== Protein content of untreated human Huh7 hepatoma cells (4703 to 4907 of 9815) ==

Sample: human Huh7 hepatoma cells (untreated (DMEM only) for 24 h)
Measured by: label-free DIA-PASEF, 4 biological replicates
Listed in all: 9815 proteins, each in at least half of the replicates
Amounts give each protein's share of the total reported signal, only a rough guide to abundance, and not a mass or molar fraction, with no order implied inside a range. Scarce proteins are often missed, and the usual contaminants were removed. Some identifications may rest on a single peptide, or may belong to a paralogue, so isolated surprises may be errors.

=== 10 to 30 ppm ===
AACS Acetoacetyl-CoA synthetase [Q86V21]
ABCC2 ATP-binding cassette sub-family C member 2 [Q92887]
ACVR1 Activin receptor type-1 [Q04771]
AGPAT1 1-acyl-sn-glycerol-3-phosphate acyltransferase alpha [Q99943]
AKAP5 A-kinase anchor protein 5 [P24588]
ALKBH1 Nucleic acid dioxygenase ALKBH1 [Q13686]
AMDHD2 N-acetylglucosamine-6-phosphate deacetylase [Q9Y303]
ARL15 ADP-ribosylation factor-like protein 15 [Q9NXU5]
ARL6IP6 ADP-ribosylation factor-like protein 6-interacting protein 6 [Q8N6S5]
ARL8B ADP-ribosylation factor-like protein 8B [Q9NVJ2]
ARMC8 Armadillo repeat-containing protein 8 [Q8IUR7]
ARRB1 Beta-arrestin-1 [P49407]
ATG12 Ubiquitin-like protein ATG12 [O94817]
ATP13A3 Polyamine-transporting ATPase 13A3 [Q9H7F0]
ATP6AP2 Renin receptor [O75787]
AZI2 5-azacytidine-induced protein 2 [Q9H6S1]
BBLN Bublin coiled-coil protein [Q9BUW7]
BCL2L12 Bcl-2-like protein 12 [Q9HB09]
BICC1 Protein bicaudal C homolog 1 [Q9H694]
BIRC2 Baculoviral IAP repeat-containing protein 2 [Q13490]
BIRC5 Baculoviral IAP repeat-containing protein 5 [O15392]
BLM RecQ-like DNA helicase BLM [P54132]
BRAF Serine/threonine-protein kinase B-raf [P15056]
BRAP BRCA1-associated protein [Q7Z569]
BRMS1 Breast cancer metastasis-suppressor 1 [Q9HCU9]
BRPF1 Peregrin [P55201]
BUB1B Mitotic checkpoint serine/threonine-protein kinase BUB1 beta [O60566]
C11orf68 UPF0696 protein C11orf68 [Q9H3H3]
C1GALT1 Glycoprotein-N-acetylgalactosamine 3-beta-galactosyltransferase 1 [Q9NS00]
CALCOCO1 Calcium-binding and coiled-coil domain-containing protein 1 [Q9P1Z2]
CARMIL2 Capping protein, Arp2/3 and myosin-I linker protein 2 [Q6F5E8]
CAV1 Caveolin-1 [Q03135]
CCDC34 Coiled-coil domain-containing protein 34 [Q96HJ3]
CDC16 Cell division cycle protein 16 homolog [Q13042]
CDC6 Cell division control protein 6 homolog [Q99741]
CDCA3 Cell division cycle-associated protein 3 [Q99618]
CDK2 Cyclin-dependent kinase 2 [P24941]
CDKN2AIP CDKN2A-interacting protein [Q9NXV6]
CEP78 Centrosomal protein of 78 kDa [Q5JTW2]
CEP89 Centrosomal protein of 89 kDa [Q96ST8]
CGGBP1 CGG triplet repeat-binding protein 1 [Q9UFW8]
CHPT1 Cholinephosphotransferase 1 [Q8WUD6]
CKAP2 Cytoskeleton-associated protein 2 [Q8WWK9]
CMSS1 Protein CMSS1 [Q9BQ75]
COMMD1 COMM domain-containing protein 1 [Q8N668]
COQ9 Ubiquinone biosynthesis protein COQ9, mitochondrial [O75208]
CPNE8 Copine-8 [Q86YQ8]
CTXN1 Cortexin-1 [P60606]
CWC22 Pre-mRNA-splicing factor CWC22 homolog [Q9HCG8]
CYB5R4 Cytochrome b5 reductase 4 [Q7L1T6]
DCAF5 DDB1- and CUL4-associated factor 5 [Q96JK2]
DCUN1D4 DCN1-like protein 4 [Q92564]
DDA1 DET1- and DDB1-associated protein 1 [Q9BW61]
DDX19B ATP-dependent RNA helicase DDX19B [Q9UMR2]
DHRS4 Dehydrogenase/reductase SDR family member 4 [Q9BTZ2]
DHX57 Putative ATP-dependent RNA helicase DHX57 [Q6P158]
DLG5 Disks large homolog 5 [Q8TDM6]
DMAC2 Distal membrane-arm assembly complex protein 2 [Q9NW81]
DMXL2 DmX-like protein 2 [Q8TDJ6]
DNM1 Dynamin-1 [Q05193]
DNMBP Dynamin-binding protein [Q6XZF7]
DPYSL5 Dihydropyrimidinase-related protein 5 [Q9BPU6]
DUSP12 Dual specificity protein phosphatase 12 [Q9UNI6]
EIF1AD Probable RNA-binding protein EIF1AD [Q8N9N8]
EIF1B Eukaryotic translation initiation factor 1b [O60739]
EIF2AK3 Eukaryotic translation initiation factor 2-alpha kinase 3 [Q9NZJ5]
EML1 Echinoderm microtubule-associated protein-like 1 [O00423]
EPCAM Epithelial cell adhesion molecule [P16422]
FAM151A Protein FAM151A [Q8WW52]
FAM177A1 Protein FAM177A1 [Q8N128]
FBXO22 F-box only protein 22 [Q8NEZ5]
FLCN Folliculin [Q8NFG4]
FOXK1 Forkhead box protein K1 [P85037]
FRG1 Protein FRG1 [Q14331]
GEMIN2 Gem-associated protein 2 [O14893]
GPCPD1 Glycerophosphocholine phosphodiesterase GPCPD1 [Q9NPB8]
GPHN Gephyrin [Q9NQX3]
GTF2B Transcription initiation factor IIB [Q00403]
GTF2H2/GTF2H2C General transcription factor IIH subunit 2 [Q13888]
GTPBP10 GTP-binding protein 10 [A4D1E9]
HERC4 Probable E3 ubiquitin-protein ligase HERC4 [Q5GLZ8]
HOOK1 Protein Hook homolog 1 [Q9UJC3]
HRH4 Histamine H4 receptor [Q9H3N8]
HTRA2 Serine protease HTRA2, mitochondrial [O43464]
HYCC1 Hyccin [Q9BYI3]
IL6ST Interleukin-6 receptor subunit beta [P40189]
IQSEC1 IQ motif and SEC7 domain-containing protein 1 [Q6DN90]
ITGB5 Integrin beta-5 [P18084]
ITPKA Inositol-trisphosphate 3-kinase A [P23677]
KATNA1 Katanin p60 ATPase-containing subunit A1 [O75449]
KDELR3 ER lumen protein-retaining receptor 3 [O43731]
KLHL25 Kelch-like protein 25 [Q9H0H3]
LCMT1 Leucine carboxyl methyltransferase 1 [Q9UIC8]
LDAH Lipid droplet-associated hydrolase [Q9H6V9]
LIMCH1 LIM and calponin homology domains-containing protein 1 [Q9UPQ0]
LMTK2 Serine/threonine-protein kinase LMTK2 [Q8IWU2]
MAFF Transcription factor MafF [Q9ULX9]
MARK3 MAP/microtubule affinity-regulating kinase 3 [P27448]
MAU2 MAU2 chromatid cohesion factor homolog [Q9Y6X3]
MBLAC2 Acyl-coenzyme A thioesterase MBLAC2 [Q68D91]
MED30 Mediator of RNA polymerase II transcription subunit 30 [Q96HR3]
MELK Maternal embryonic leucine zipper kinase [Q14680]
MICALL1 MICAL-like protein 1 [Q8N3F8]
MMGT1 ER membrane protein complex subunit 5 [Q8N4V1]
MNAT1 CDK-activating kinase assembly factor MAT1 [P51948]
MRPL42 Large ribosomal subunit protein mL42 [Q9Y6G3]
MTA3 Metastasis-associated protein MTA3 [Q9BTC8]
MTO1 5-taurinomethyluridine-[tRNA] synthase subunit MTO1, mitochondrial [Q9Y2Z2]
MYBPC2 Myosin-binding protein C, fast-type [Q14324]
MYO5A Unconventional myosin-Va [Q9Y4I1]
NCAPG2 Condensin-2 complex subunit G2 [Q86XI2]
NDUFAF6 NADH dehydrogenase (ubiquinone) complex I, assembly factor 6 [Q330K2]
NFRKB Nuclear factor related to kappa-B-binding protein [Q6P4R8]
NSUN5 28S rRNA (cytosine-C(5))-methyltransferase [Q96P11]
ORM2 Alpha-1-acid glycoprotein 2 [P19652]
OTUB2 Ubiquitin thioesterase OTUB2 [Q96DC9]
PAK1IP1 p21-activated protein kinase-interacting protein 1 [Q9NWT1]
PDCD4 Programmed cell death protein 4 [Q53EL6]
PHLPP1 PH domain leucine-rich repeat-containing protein phosphatase 1 [O60346]
PIEZO1 Piezo-type mechanosensitive ion channel component 1 [Q92508]
PIGG GPI ethanolamine phosphate transferase 2, catalytic subunit [Q5H8A4]
PIK3R1 Phosphatidylinositol 3-kinase regulatory subunit alpha [P27986]
PIP4K2B Phosphatidylinositol 5-phosphate 4-kinase type-2 beta [P78356]
PLEKHH1 Pleckstrin homology domain-containing family H member 1 [Q9ULM0]
POLD2 DNA polymerase delta subunit 2 [P49005]
POLE4 DNA polymerase epsilon subunit 4 [Q9NR33]
POLR3B DNA-directed RNA polymerase III subunit RPC2 [Q9NW08]
POM121 Nuclear envelope pore membrane protein POM 121 [Q96HA1]
POMK Protein O-mannose kinase [Q9H5K3]
PPM1H Protein phosphatase 1H [Q9ULR3]
PPP1R18 Phostensin [Q6NYC8]
PPP1R2B Protein phosphatase inhibitor 2 family member B [Q6NXS1]
PRDM9 Histone-lysine N-methyltransferase PRDM9 [Q9NQV7]
PTBP2 Polypyrimidine tract-binding protein 2 [Q9UKA9]
R3HCC1 R3H and coiled-coil domain-containing protein 1 [Q9Y3T6]
RAB11A Ras-related protein Rab-11A [P62491]
RAB31 Ras-related protein Rab-31 [Q13636]
RAB3D Ras-related protein Rab-3D [O95716]
RABAC1 Prenylated Rab acceptor protein 1 [Q9UI14]
RABGGTB Geranylgeranyl transferase type-2 subunit beta [P53611]
RAI1 Retinoic acid-induced protein 1 [Q7Z5J4]
RALGAPA2 Ral GTPase-activating protein subunit alpha-2 [Q2PPJ7]
RASAL2 Ras GTPase-activating protein nGAP [Q9UJF2]
RBM4B RNA-binding protein 4B [Q9BQ04]
RHOB Rho-related GTP-binding protein RhoB [P62745]
RIPK2 Receptor-interacting serine/threonine-protein kinase 2 [O43353]
RNASEH2B Ribonuclease H2 subunit B [Q5TBB1]
RNASEH2C Ribonuclease H2 subunit C [Q8TDP1]
RPS19BP1 Active regulator of SIRT1 [Q86WX3]
RPS6KB1 Ribosomal protein S6 kinase beta-1 [P23443]
RPTOR Regulatory-associated protein of mTOR [Q8N122]
RPUSD3 Mitochondrial mRNA pseudouridine synthase RPUSD3 [Q6P087]
RRAS Ras-related protein R-Ras [P10301]
RWDD1 RWD domain-containing protein 1 [Q9H446]
SAPCD2 Suppressor APC domain-containing protein 2 [Q86UD0]
SEC22A Vesicle-trafficking protein SEC22a [Q96IW7]
SELENOF Selenoprotein F [O60613]
SESN2 Sestrin-2 [P58004]
SETD9 SET domain-containing protein 9 [Q8NE22]
SFT2D2 Vesicle transport protein SFT2B [O95562]
SLC2A7 Solute carrier family 2, facilitated glucose transporter member 7 [Q6PXP3]
SLC2A8 Solute carrier family 2, facilitated glucose transporter member 8 [Q9NY64]
SLC38A1 Sodium-coupled neutral amino acid symporter 1 [Q9H2H9]
SLC39A10 Zinc transporter ZIP10 [Q9ULF5]
SLC6A11 Sodium- and chloride-dependent GABA transporter 3 [P48066]
SLC7A6OS Probable RNA polymerase II nuclear localization protein SLC7A6OS [Q96CW6]
SLIT2 Slit homolog 2 protein [O94813]
SMIM26 Small integral membrane protein 26 [A0A096LP01]
SMYD2 N-lysine methyltransferase SMYD2 [Q9NRG4]
SRSF12 Serine/arginine-rich splicing factor 12 [Q8WXF0]
ST3GAL2 CMP-N-acetylneuraminate-beta-galactosamide-alpha-2,3-sialyltransferase 2 [Q16842]
STK3 Serine/threonine-protein kinase 3 [Q13188]
STK32C Serine/threonine-protein kinase 32C [Q86UX6]
SYNJ2 Synaptojanin-2 [O15056]
TAMM41 Phosphatidate cytidylyltransferase, mitochondrial [Q96BW9]
TEAD4 Transcriptional enhancer factor TEF-3 [Q15561]
TGFB1I1 Transforming growth factor beta-1-induced transcript 1 protein [O43294]
TNC Tenascin [P24821]
TOR4A Torsin-4A [Q9NXH8]
TPRG1L Tumor protein p63-regulated gene 1-like protein [Q5T0D9]
TPRN Taperin [Q4KMQ1]
TRAFD1 TRAF-type zinc finger domain-containing protein 1 [O14545]
TSPAN11 Tetraspanin-11 [A1L157]
TSPAN7 Tetraspanin-7 [P41732]
TSPYL1 Testis-specific Y-encoded-like protein 1 [Q9H0U9]
TTC21B Tetratricopeptide repeat protein 21B [Q7Z4L5]
TTC5 Tetratricopeptide repeat protein 5 [Q8N0Z6]
TTL Tubulin--tyrosine ligase [Q8NG68]
TUBGCP4 Gamma-tubulin complex component 4 [Q9UGJ1]
TXNL4A Thioredoxin-like protein 4A [P83876]
UBE2R2 Ubiquitin-conjugating enzyme E2 R2 [Q712K3]
UBE2Z Ubiquitin-conjugating enzyme E2 Z [Q9H832]
UBN2 Ubinuclein-2 [Q6ZU65]
UBR7 Putative E3 ubiquitin-protein ligase UBR7 [Q8N806]
UGGT2 UDP-glucose:glycoprotein glucosyltransferase 2 [Q9NYU1]
VEZT Vezatin [Q9HBM0]
VIPAS39 Spermatogenesis-defective protein 39 homolog [Q9H9C1]
VPS13B Intermembrane lipid transfer protein VPS13B [Q7Z7G8]
YIPF3 Protein YIPF3 [Q9GZM5]
ZKSCAN1 Zinc finger protein with KRAB and SCAN domains 1 [P17029]
ZMAT2 Zinc finger matrin-type protein 2 [Q96NC0]
ZMYND11 Zinc finger MYND domain-containing protein 11 [Q15326]
ZNF574 Zinc finger protein 574 [Q6ZN55]
ZNF592 Zinc finger protein 592 [Q92610]
ZZEF1 Zinc finger ZZ-type and EF-hand domain-containing protein 1 [O43149]